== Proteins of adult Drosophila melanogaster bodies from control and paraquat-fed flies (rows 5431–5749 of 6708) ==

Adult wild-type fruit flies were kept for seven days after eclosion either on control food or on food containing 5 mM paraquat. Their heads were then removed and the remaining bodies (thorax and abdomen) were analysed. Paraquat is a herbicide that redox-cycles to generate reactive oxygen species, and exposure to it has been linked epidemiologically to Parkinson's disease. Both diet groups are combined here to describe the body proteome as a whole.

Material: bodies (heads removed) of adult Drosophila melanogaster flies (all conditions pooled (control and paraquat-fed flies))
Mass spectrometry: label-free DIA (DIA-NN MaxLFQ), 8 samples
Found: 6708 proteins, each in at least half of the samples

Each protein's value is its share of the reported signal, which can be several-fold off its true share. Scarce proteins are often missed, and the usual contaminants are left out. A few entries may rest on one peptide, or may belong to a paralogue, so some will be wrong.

Arfaptin (Arfip) [Q9VGQ8]: 5.5 ppm; Uncharacterized protein, isoform A (Dmel\CG32713) [Q8IRN3]: 5.5 ppm; GH11073p (Dmel\CG2267) [Q9VA51]: 5.5 ppm; Splicing factor 3A subunit 2 (Sf3a2) [Q9VU15]: 5.5 ppm; RE08932p (CG11740) [Q9VHQ4]: 5.5 ppm; Protein aubergine (aub) [O76922]: 5.5 ppm; AT18358p (BcDNA:AT18358) [Q8T975]: 5.5 ppm; Cytosolic carboxypeptidase Nna1 (Nna1) [Q9VY99]: 5.5 ppm.
Fra mauro, isoform F (frma) [Q9W4B8]: 5.5 ppm; 4'-phosphopantetheinyl transferase (eap) [Q8SXB3]: 5.5 ppm; Sponge, isoform E (spg) [Q9VAS8]: 5.5 ppm; Serine protease K12H4.7 (Dmel\CG3739) [Q9VDX5]: 5.5 ppm; Histone chaperone asf1 (asf1) [Q9V464]: 5.5 ppm; Enhancer of mRNA-decapping protein 3 (Edc3) [Q9VVI2]: 5.5 ppm; DNA-directed RNA polymerase II subunit RPB3 (Polr2C) [O97183]: 5.5 ppm; Eucalyptus, isoform B (euc) [A0A0B4K7H3]: 5.5 ppm.
Peroxisome assembly protein 12 (Pex12) [Q9VPT5]: 5.5 ppm; Uncharacterized protein, isoform B (Dmel\CG42240) [M9PH63]: 5.5 ppm; RE09848p (Dmel\CG13014) [Q9VXF0]: 5.5 ppm; Tetraspanin (Tsp39D) [Q9VID1]: 5.5 ppm; Rho GTPase activating protein at 71E, isoform D (RhoGAP71E) [B7Z058]: 5.5 ppm; GH08173p (AC) [Q0E8E1]: 5.5 ppm; Uncharacterized protein, isoform B (CR33258) [Q2PDZ1]: 5.5 ppm; Autophagy-related protein 101 (Atg101) [Q9VWQ1]: 5.5 ppm.
Golgin-84 (Golgin84) [Q8SZ63]: 5.5 ppm; IP14655p (tbrd-2) [Q4V5A7]: 5.5 ppm; Probable dolichyl pyrophosphate Glc1Man9GlcNAc2 alpha-1,3-glucosyltransferase (xit) [Q9W3V8]: 5.4 ppm; Tyrosine-protein kinase Btk (Btk) [P08630]: 5.4 ppm; F-box and WD repeat domain containing 5 (Fbw5) [Q9VMI1]: 5.4 ppm; DAZ-associated protein 2 (Dmel\CG34125) [Q0E8T6]: 5.4 ppm; Alkaline phosphatase (Alp11) [Q9VXS8]: 5.4 ppm; RILP-like protein homolog (Rilpl) [O76878]: 5.4 ppm.
Uncharacterized protein, isoform G (CG13498) [A8DYL2]: 5.4 ppm; Dynein regulatory complex subunit 2 (Dmel\CG10510) [Q9VP67]: 5.4 ppm; World cup, isoform A (w-cup) [Q9VKT4]: 5.4 ppm; Exonuclease mut-7 homolog (Nbr) [Q9VIF1]: 5.4 ppm; E3 ubiquitin-protein ligase Kcmf1 (Kcmf1) [Q95RX5]: 5.4 ppm; Anaplastic lymphoma kinase, isoform A (Alk) [Q7KJ08]: 5.4 ppm; GM16226p (Dmel\CG10343) [Q9VJ60]: 5.4 ppm; BPTI/Kunitz inhibitor domain-containing protein (Dmel\CG43703) [M9PCI3]: 5.4 ppm.
Histone deacetylase complex subunit SAP30 homolog (Sap30) [Q9VXB3]: 5.4 ppm; PP2C-like domain-containing protein CG9801 (CG9801) [Q0KIA2]: 5.4 ppm; GH14572p (Gbp2) [Q7K533]: 5.4 ppm; tRNA (adenine(58)-N(1))-methyltransferase non-catalytic subunit TRM6 (Dmel\CG9596) [Q8MS69]: 5.4 ppm; SET and MYND domain containing, class 4, member 3 (Smyd4-3) [A1Z8L3]: 5.4 ppm; FI08527p (NEST:bs10b08) [A1Z7H5]: 5.4 ppm; Neuroendocrine convertase 2 (amon) [Q9VBC7]: 5.4 ppm; Brahma associated protein 111kD (Bap111) [Q9W384]: 5.4 ppm.
GH08991p (Dmel\CG4287) [Q9VF06]: 5.4 ppm; Transformer-2 sex-determining protein (tra2) [P19018]: 5.4 ppm; Chromosomal serine/threonine-protein kinase JIL-1 (JIL-1) [Q9V3I5]: 5.4 ppm; Zinc finger protein 330 homolog (Noa36) [Q9VAU9]: 5.4 ppm; Uncharacterized protein (Dmel\CG13872) [A1ZBQ7]: 5.4 ppm; Uncharacterized protein, isoform C (CG15607) [A1ZAP8]: 5.4 ppm; GH15286p (CT17296) [Q9VBE6]: 5.4 ppm; FI11682p (Dmel\CG14985) [Q9VZK1]: 5.4 ppm.
Molybdenum cofactor biosynthesis protein 1 (Mocs1) [Q8IQF1]: 5.4 ppm; Retinoid-inducible serine carboxypeptidase (hiro) [Q9W0N8]: 5.3 ppm; Uncharacterized protein (Dmel\CG13008) [Q9VXC2]: 5.3 ppm; Uridylate-specific endoribonuclease EndoU (EndoU) [Q9VF14]: 5.3 ppm; Alanine--tRNA ligase, mitochondrial (AlaRS-m) [Q9VRJ1]: 5.3 ppm; LD28763p (Pvf1) [Q9VWP6]: 5.3 ppm; GH12037p (Dmel\CG1146) [Q9W009]: 5.3 ppm; LD29542p (Rbsn-5) [Q9VLS5]: 5.3 ppm.
Stimulator of interferon genes protein homolog (Sting) [A0A0B4LFY9]: 5.3 ppm; LD02310p (Dmel\CG4080) [Q9VSX7]: 5.3 ppm; Bem46 (Bem46) [O76462]: 5.3 ppm; GH01161p (Traf6) [Q9W3I9]: 5.3 ppm; GH25962p (Obp49a) [Q7JVM1]: 5.3 ppm; Uncharacterized protein, isoform C (Dmel\CG12213) [A8JQY2]: 5.3 ppm; Tetraspanin (Tsp42Er) [Q1EC46]: 5.3 ppm; Protein suppressor of sable (su(sable)) [P22293]: 5.3 ppm.
Peptide deformylase (CG6482) [Q9VGY2]: 5.3 ppm; GEO10781p1 (Dmel\CG34107) [Q0KI89]: 5.3 ppm; GH05836p (Dmel\CG10139) [Q7K5M2]: 5.3 ppm; 3-phosphoinositide-dependent protein kinase 1 (Pdk1) [Q9W0V1]: 5.3 ppm; DNA polymerase interacting tetratricopeptide repeat-containing, protein of 47 kDa (Dpit47) [A1Z6M6]: 5.3 ppm; FI04011p (XRCC1) [Q9Y095]: 5.3 ppm; Gem-associated protein 5 (rig) [Q86BY9]: 5.3 ppm; Katanin p60 ATPase-containing subunit A1 (Kat60) [A0A0B4KFL3]: 5.3 ppm.
Related to the N terminus of tre oncogene, isoform A (RN-tre) [A1Z9K4]: 5.3 ppm; Peptidyl-prolyl cis-trans isomerase E (cyp33) [Q9V3G3]: 5.3 ppm; IP04855p (adf) [Q9VWR1]: 5.3 ppm; CHK domain ov1 (CHKov1) [Q107I8]: 5.3 ppm; Cuticular protein 47Ee (Cpr47Ee) [A1Z8H6]: 5.3 ppm; LDL receptor protein 1, isoform F (LRP1) [A0A0B4KFD1]: 5.2 ppm; Uncharacterized protein, isoform B (Dmel\CG16854) [M9ND65]: 5.2 ppm; Sensory neuron membrane protein 1 (Snmp1) [Q9VDD3]: 5.2 ppm.
Gigas, isoform A (gig) [Q9VW83]: 5.2 ppm; Vanin-like protein 3 (CG32750) [P83548]: 5.2 ppm; GH19567p (Dmel\CG13698) [Q9VVN1]: 5.2 ppm; Protein Malvolio (Mvl) [P49283]: 5.2 ppm; GH07076p (anon-WO0140519.44) [Q9VTI2]: 5.2 ppm; FGE-sulfatase domain-containing protein (Dmel\CG7049) [Q9W0U6]: 5.2 ppm; LD27118p (Magi) [Q9W2L2]: 5.2 ppm; Heme O synthase (Cox10) [Q9VKZ1]: 5.2 ppm.
Pleckstrin homology and RUN domain containing M1 (Plekhm1) [Q9W293]: 5.2 ppm; Histone acetyltransferase MOF (mof) [O02193]: 5.2 ppm; FI06011p (Dmel\CG8292) [Q9VLR0]: 5.2 ppm; Caspase-8 (Dredd) [Q8IRY7]: 5.2 ppm; Kinesin-like protein Klp59C (Klp59C) [Q9W1U4]: 5.2 ppm; LD31322p (Dmel\CG12301) [Q9VUR2]: 5.2 ppm; Glucosylceramidase (Gba1b) [Q8IMY3]: 5.1 ppm; ALG14, UDP-N-acetylglucosaminyltransferase subunit (Alg14) [Q9VXU7]: 5.1 ppm.
Sodium/nucleoside cotransporter (CNT2) [Q7K4A1]: 5.1 ppm; Splicing factor 3B subunit 6 (Sf3b6) [Q9VRV7]: 5.1 ppm; LD10347p (BEST:LD10347) [Q8IMV0]: 5.1 ppm; Sugar baby, isoform C (Sugb) [Q9VTL9]: 5.1 ppm; Blue cheese (bchs) [Q9VML2]: 5.1 ppm; DDB1- and CUL4-associated factor 13 (Dmel\CG7275) [Q9VUN7]: 5.1 ppm; Uncharacterized protein, isoform B (Dmel\CG4945) [A1ZAH6]: 5.1 ppm; Huntingtin, isoform A (htt) [Q9V3N4]: 5.1 ppm.
Peroxin 6, isoform D (Pex6) [A1Z8D1]: 5.1 ppm; Procollagen-proline 4-dioxygenase (Dmel\CG31013) [Q9VA50]: 5.1 ppm; Seminal fluid protein (Dmel\CG42682) [M9MRP0]: 5.1 ppm; non-specific serine/threonine protein kinase (CG5790) [Q9VJ90]: 5.1 ppm; Alpha-galactosidase (Dmel\CG5731) [Q9VL27]: 5.1 ppm; LD21810p (Dmel\CG10383) [Q9VJ64]: 5.1 ppm; Cytoplasmic tRNA 2-thiolation protein 2 (Ctu2) [Q9VIV3]: 5.1 ppm; Sosondowah, isoform G (sowah) [B7Z0B0]: 5.1 ppm.
Exosome complex component 10 homolog (Rrp6) [Q9VFF3]: 5.1 ppm; GH05665p (Dmel\CG9356) [Q9VHE3]: 5.1 ppm; DNA-directed RNA polymerase subunit (Polr1H) [Q9VD81]: 5.1 ppm; mRNA export factor Gle1 (Gle1) [Q9V4W1]: 5.1 ppm; KRR1 small subunit processome component homolog (dbe) [Q9VPU8]: 5.1 ppm; Teneurin-m (Ten-m) [O61307]: 5.1 ppm; E3 ubiquitin-protein ligase MARCHF5 (March5) [Q9VN18]: 5.1 ppm; Probable G-protein coupled receptor Mth-like 14 (mthl14) [Q8SYV9]: 5.1 ppm.
O-phosphoseryl-tRNA(Sec) selenium transferase (SecS) [Q9VNE3]: 5.1 ppm; Alkaline phosphatase (Alp5) [Q9VDG4]: 5.1 ppm; Anaphase-promoting complex subunit 5 (ida) [Q9VZL2]: 5.1 ppm; GDP-D-glucose phosphorylase 1 (Dmel\CG3552) [Q9VSZ5]: 5.1 ppm; Phosphatidylinositol-3-phosphate phosphatase (Dmel\CG3632) [Q7YU03]: 5.1 ppm; Transporter (Dmel\CG13793) [Q9VLY5]: 5.1 ppm; Reduction in Cnn dots 1, isoform E (Rcd1) [A0A0B4KF25]: 5.1 ppm; LD19061p (Dmel\CG11178) [Q9VYB2]: 5 ppm.
Galactosylgalactosylxylosylprotein 3-beta-glucuronosyltransferase S (GlcAT-S) [Q9VLA1]: 5 ppm; 3-hydroxy-3-methylglutaryl-coenzyme A reductase (Hmgcr) [P14773]: 5 ppm; Uncharacterized protein, isoform C (CG15785) [M9MS70]: 5 ppm; Inositol polyphosphate 5-phosphatase E (INPP5E) [Q9VTW2]: 5 ppm; FI04531p (dCat-4) [Q9VPG2]: 5 ppm; Rho GTPase-activating protein 100F (RhoGAP100F) [Q9V9S7]: 5 ppm; Tetraspanin (Tsp42Eo) [Q7JZW7]: 5 ppm; Dihydrouridine synthase 2, isoform A (Dus2) [Q9VY45]: 5 ppm.
FI21285p1 (Upf3) [Q9W1H3]: 5 ppm; RH37844p (BcDNA:RH37844) [Q9VDB8]: 5 ppm; Sphingomyelin phosphodiesterase (CG3376-RA) [D6W4U0]: 5 ppm; Multiple C2 and transmembrane domain-containing protein (Mctp) [A1ZBD6]: 5 ppm; Nucleoside diphosphate kinase (nmdyn-D6) [Q9VY27]: 5 ppm; Transcription initiation factor TFIID subunit 2 (Taf2) [Q24325]: 5 ppm; Palmitoyltransferase (Dmel\CG10344) [Q9W251]: 5 ppm; IQ motif and ubiquitin-like domain-containing protein (Dmel\CG13855) [Q9VD15]: 5 ppm.
LD06050p (Dmel\CG5026) [Q8SZY7]: 5 ppm; GEO10172p1 (mRpS18C) [Q9VA81]: 5 ppm; SAYSvFN domain-containing protein 1 (Saysd1) [Q9VBW0]: 5 ppm; CG10920-PA (Dmel\CG10920) [Q9W3P6]: 5 ppm; Transcriptional coactivator yorkie (yki) [Q45VV3]: 5 ppm; Tyrosine-protein kinase hopscotch (hop) [Q24592]: 5 ppm; Autophagy-related 2, isoform A (Atg2) [Q9VZX7]: 5 ppm; Serine/threonine-protein phosphatase 2A activator (Dmel\CG8509) [Q9VXN8]: 5 ppm.
CG14717 protein (Dmel\CG14717) [Q9VGJ4]: 5 ppm; LP12374p (SREBP) [Q9VW37]: 5 ppm; LD37279p (Dmel\CG8032) [Q9VHN8]: 5 ppm; GH06673p (c-SP48) [Q9W1X6]: 5 ppm; TNF family profile domain-containing protein (Dmel\CG7202) [Q9VP30]: 5 ppm; Jonah 25Biii (Jon25Biii) [Q9VMX9]: 4.9 ppm; Diacylglycerol kinase (Dgkepsilon) [Q7K579]: 4.9 ppm; Auxilin, isoform A (aux) [Q9VMY8]: 4.9 ppm.
Trehalose transporter 1-like protein (Tret1l) [Q8MKK4]: 4.9 ppm; HDC11369 (Dmel\CG33290) [Q7KTW1]: 4.9 ppm; Transcription factor Jra (Jra) [P18289]: 4.9 ppm; TIL domain-containing protein (Dmel\CG34189) [A8DYG6]: 4.9 ppm; Methionyl-tRNA formyltransferase (Dmel\CG1750) [Q9V9Z0]: 4.9 ppm; ABC transporter domain-containing protein (Dmel\CG42816) [Q9VVK6]: 4.9 ppm; Uncharacterized protein, isoform A (CG9487) [A8DYY0]: 4.9 ppm; Hyperkinetic, isoform M (Hk) [M9PHI0]: 4.9 ppm.
Transcription factor E2F2 (E2f2) [O77051]: 4.9 ppm; Probable trafficking protein particle complex subunit 13 homolog (CG4953) [Q95TN1]: 4.9 ppm; Probable G-protein coupled receptor Mth-like 10 (mthl10) [Q9W0R5]: 4.9 ppm; MORN repeat-containing protein 5 (bs17c12.y1) [Q9VT14]: 4.9 ppm; FI20028p1 (msi) [Q8IMS8]: 4.9 ppm; Tyrosine-protein phosphatase Lar (Lar) [P16621]: 4.9 ppm; Ankyrin repeat and LEM domain-containing protein 2 homolog (Ankle2) [Q8MQX9]: 4.9 ppm; NF-kappa-B essential modulator (key) [Q9GYV5]: 4.9 ppm.
Serine/threonine-protein kinase hippo (hpo) [Q8T0S6]: 4.9 ppm; Protein muscleblind (mbl) [O16011]: 4.9 ppm; Rho GTPase-activating protein 39 (RhoGAP93B) [Q9VDE9]: 4.9 ppm; Uncharacterized protein (Dmel\CG10352) [M9PJJ5]: 4.9 ppm; Serendipity locus protein delta (Sry-delta) [P07664]: 4.9 ppm; Transcription initiation factor TFIID subunit 5 (Taf5) [P49846]: 4.9 ppm; Activator protein 4 (crp) [Q9V406]: 4.8 ppm; Pre-mRNA-splicing regulator female-lethal(2)D (fl(2)d) [Q9Y091]: 4.8 ppm.
Exchange protein directly activated by cAMP, isoform E (Epac) [A1Z6P8]: 4.8 ppm; LD33689p (R5_2R:11947059..11948303) [Q7K4L9]: 4.8 ppm; AT06885p (NEST:bs06h05) [Q8T4B6]: 4.8 ppm; Protein pendolino (peo) [Q7K4V4]: 4.8 ppm; RE14504p (Dmel\CG8646) [Q8SZ72]: 4.8 ppm; FI07206p (PNKP) [Q9VHS0]: 4.8 ppm; WD repeat-containing protein 55 homolog (Dmel\CG9799) [Q9VFV8]: 4.8 ppm; Tumor necrosis factor receptor superfamily member grnd (grnd) [Q9VJ83]: 4.8 ppm.
F-spondin (Dmel\CG17739) [Q7K3Y9]: 4.8 ppm; GH25653p (Dmel\CG6340) [Q9VXU3]: 4.8 ppm; GH10609p (yellow-d) [Q9W1R1]: 4.8 ppm; DShc protein (Shc) [Q9V3C8]: 4.8 ppm; Centrosomal protein 97kDa, isoform B (Cep97) [Q9VQV7]: 4.8 ppm; 18 wheeler (18w) [A1ZBR2]: 4.8 ppm; DNA helicase (ADD1) [A1Z8R2]: 4.8 ppm; LD06593p (Dmel\CG13101) [Q9VLG1]: 4.8 ppm.
Protein encore (enc) [Q8MSX1]: 4.8 ppm; Dimethylargininase (Dmel\CG1764) [Q9VYF0]: 4.8 ppm; Arrestin_C domain-containing protein (Dmel\CG18747) [Q9I7L1]: 4.8 ppm; LD37241p (slif) [Q9VNP7]: 4.8 ppm; PH and SEC7 domain-containing protein (Efa6) [E1JIT7]: 4.7 ppm; MIP29558p (Leo1L) [Q9VDP7]: 4.7 ppm; Mitochondrial magnesium exporter 1 (MME1) [Q9VM51]: 4.7 ppm; Cytochrome P450 4g15 (Cyp4g15) [Q9VYY4]: 4.7 ppm.
LD28404p (Dmel\CG7168) [Q9VEB2]: 4.7 ppm; Ubiquitin carboxyl-terminal hydrolase (Usp20-33) [Q7JW61]: 4.7 ppm; Cation-transporting ATPase (anne) [A8DZ26]: 4.7 ppm; CCR4-NOT transcription complex subunit 10 (Not10) [Q9V3G6]: 4.7 ppm; Uncharacterized protein, isoform D (CG12167) [A0A0B4KF34]: 4.7 ppm; Jiangshi, isoform A (js) [Q9VEW1]: 4.7 ppm; Protein BUD31 homolog (l(1)10Bb) [O97454]: 4.7 ppm; Uncharacterized protein, isoform A (CT11751) [Q0E8W8]: 4.7 ppm.
RE46702p (Dmel\CG10660) [Q9VTY0]: 4.7 ppm; Proteasome subunit alpha type (Prosalpha6T) [Q9VK14]: 4.7 ppm; LD46604p (MYPT-75D) [Q8SY34]: 4.7 ppm; GATOR2 complex protein Wdr59 (Wdr59) [Q9VKK2]: 4.7 ppm; RE68569p (BcDNA:RE68569) [Q8SYC3]: 4.7 ppm; FI03239p (Dmel\CG1677) [Q9W3R9]: 4.7 ppm; GH26280p (CG12136) [Q8MRK8]: 4.7 ppm; REST corepressor (CoRest) [Q59E36]: 4.7 ppm.
LD21615p (Dmel\CG2875) [Q9W4R1]: 4.7 ppm; Something that sticks like glue, isoform A (snama) [Q9XZ21]: 4.7 ppm; FI16515p1 (Syn2) [A1ZAH3]: 4.6 ppm; Uncharacterized protein, isoform D (Dmel\CG5921) [Q9W443]: 4.6 ppm; Histone-like protein 18C (Mst77F) [P16909]: 4.6 ppm; Tyrosyl-DNA phosphodiesterase 1 (Tdp1) [Q9VQM4]: 4.6 ppm; LP12691p (Dmel\CG16762) [Q9W012]: 4.6 ppm; Chorion transcription factor Cf2 (Cf2) [P20385]: 4.6 ppm.
LD29822p (Rrp7) [Q9VMJ1]: 4.6 ppm; Trafficking protein particle complex subunit 10 (SIDL) [Q9VFB7]: 4.6 ppm; Uncharacterized protein, isoform A (Dmel\CG9147) [Q9VMI0]: 4.6 ppm; AT02038p (Dmel\CG13088) [Q8T4E7]: 4.6 ppm; Heat shock protein 67B1 (Hsp67Ba) [P05812]: 4.6 ppm; YTH domain-containing family protein (Ythdf) [Q9VBZ5]: 4.6 ppm; lysoplasmalogenase (Dmel\CG7582) [Q9VAJ0]: 4.6 ppm; GH24548p (Dmel\CG1958) [Q9W3S0]: 4.6 ppm.
MIP04348p (Khkl2) [Q9VTI3]: 4.6 ppm; N-alpha-acetyltransferase 30A (Naa30A) [Q95RC0]: 4.6 ppm; Serine/threonine-protein phosphatase rdgC (rdgC) [P40421]: 4.6 ppm; CG4973 protein (mdlc) [Q9VDP8]: 4.6 ppm; Formin 3, isoform B (form3) [A8JNM1]: 4.6 ppm; pH-sensitive chloride channel 2 (SecCl) [Q9VVH4]: 4.6 ppm; Uncharacterized protein, isoform C (CG14318) [A0A0B4K6L3]: 4.6 ppm; GATOR complex protein Iml1 (Iml1) [Q9W0E3]: 4.6 ppm.
CG42827-PC, CG42827-PD (Dmel\CG42827) [Q4V608]: 4.6 ppm; Protein valois (vls) [Q9VIP8]: 4.6 ppm; Uncharacterized protein, isoform A (Dmel\CG9702) [Q9VA55]: 4.6 ppm; FI22935p1 (Dmel\CG8746) [A1Z7J0]: 4.6 ppm; Vacuolar protein sorting 33B (Vps33B) [Q9VBR1]: 4.5 ppm; GH15225p (Ulp1) [Q9VWK5]: 4.5 ppm; Kinase (Ipk2) [Q9VPR6]: 4.5 ppm; GH08693p (Dmel\CG1387) [Q9W3G3]: 4.5 ppm.
THO complex protein 7 (thoc7) [Q8IRJ8]: 4.5 ppm; GH26094p (anon-WO0140519.68) [Q9VIL4]: 4.5 ppm; Suppressor of fused homolog (Su(fu)) [Q9VG38]: 4.5 ppm; Uncharacterized protein, isoform A (Dmel\CG1143) [Q9VZZ1]: 4.5 ppm; PI-3 kinase (Pi3K92E) [P91634]: 4.5 ppm; Glycoprotein hormone beta 5, isoform A (Gpb5) [Q4V4C8]: 4.5 ppm; AT24188p (Dmel\CG5327) [Q7JY26]: 4.5 ppm; Transcription initiation factor TFIID subunit 6 (Taf6) [P49847]: 4.5 ppm.
WASH complex subunit homolog 5 (Strump) [Q9VUY8]: 4.5 ppm; RE02644p (Dmel\CG1246) [Q9VZZ0]: 4.5 ppm; Protein MTO1 homolog, mitochondrial (Dmel\CG4610) [Q9W245]: 4.5 ppm; IP09210p (anon-WO0118547.713) [Q9VP86]: 4.5 ppm; LD29573p (Rexo5) [Q9VRX7]: 4.5 ppm; Guanine nucleotide-binding protein subunit alpha homolog (cta) [P25157]: 4.5 ppm; Brummer, isoform B (bmm) [E1JI03]: 4.5 ppm; Cleavage stimulation factor 64 kD subunit (CstF64) [Q9VE52]: 4.5 ppm.
AT05822p (Tim17b2) [Q9VJP1]: 4.5 ppm; Protein fem-1 homolog B (Fem-1) [A1ZBY1]: 4.5 ppm; Acid phosphatase (Dmel\CG14297) [Q9VE30]: 4.5 ppm; Cystinosin (Ctns) [Q9VCR7]: 4.5 ppm; AAR2 splicing factor homolog (Dmel\CG12320) [Q9VEA6]: 4.4 ppm; Phosrestin-2 (Arr1) [P15372]: 4.4 ppm; Phosphatidylinositol-glycan biosynthesis class X protein (PIG-X) [A0A0B4LES9]: 4.4 ppm; LD36653p (ima) [Q7K4J7]: 4.4 ppm.
Adenylyltransferase and sulfurtransferase MOCS3 (Mocs3) [Q9VLJ8]: 4.4 ppm; LD24704p (Dmel\CG16903) [Q9W526]: 4.4 ppm; Mitogen-activated protein kinase kinase kinase (slpr) [Q95UN8]: 4.4 ppm; Probable dimethyladenosine transferase (CG11837) [Q9VAQ5]: 4.4 ppm; WASH complex subunit 1 (wash) [Q7JW27]: 4.4 ppm; Probable chitinase 2 (Cht2) [Q9W092]: 4.4 ppm; Cuticular protein 92F (Cpr92F) [Q9VDJ8]: 4.4 ppm; RING-type E3 ubiquitin transferase (Dmel\CG1317) [Q9W023]: 4.4 ppm.
Putative inactive polypeptide N-acetylgalactosaminyltransferase 11 (pgant11) [Q8IA41]: 4.4 ppm; FI05230p (FBXL8) [Q9VAZ0]: 4.4 ppm; AT08725p (NEST:bs34b06) [Q8T983]: 4.4 ppm; FI06213p (Cdc73L) [A1Z9G9]: 4.4 ppm; Uncharacterized protein, isoform I (ORE-16) [A0A0B4LF70]: 4.4 ppm; Transcription-associated protein 1 (Nipped-A) [Q8I8U7]: 4.4 ppm; Transcription initiation factor TFIID subunit 9 (Taf9) [Q27272]: 4.4 ppm; GTPase activating protein and centrosome-associated, isoform B (GAPcenA) [A8JNN5]: 4.4 ppm.
Uncharacterized protein (gi22945479) [Q9VQ50]: 4.4 ppm; RING-type E3 ubiquitin transferase (Pex10) [Q9W0D7]: 4.4 ppm; Integrin beta-nu (Itgbn) [Q27591]: 4.3 ppm; No long nerve cord, isoform C (nolo) [Q0E8N3]: 4.3 ppm; Peroxisomal leader peptide-processing protease (Dmel\CG3589) [Q9W106]: 4.3 ppm; Odorant-binding protein 83cd (Obp83cd) [Q9VNL1]: 4.3 ppm; DnaJ homolog subfamily C member 17 (Dmel\CG17187) [Q9VGR0]: 4.3 ppm; RE56218p (Dmel\CG10195) [Q9VIV9]: 4.3 ppm.
DUF4201 domain-containing protein (Dmel\CG13693) [Q9VPL8]: 4.3 ppm; Replication factor C subunit 2 (Rfc37) [Q9VX15]: 4.3 ppm; cGMP-dependent protein kinase (Dmel\CG4839) [Q9VL34]: 4.3 ppm; CG12909 protein (Dmel\CG12909) [Q7K0D3]: 4.3 ppm; Egg-derived tyrosine phosphatase, isoform C (EDTP) [A1ZAS8]: 4.3 ppm; IP21282p (CG14398) [Q59DY1]: 4.3 ppm; Uncharacterized protein, isoform B (CG32543) [M9PHI8]: 4.3 ppm.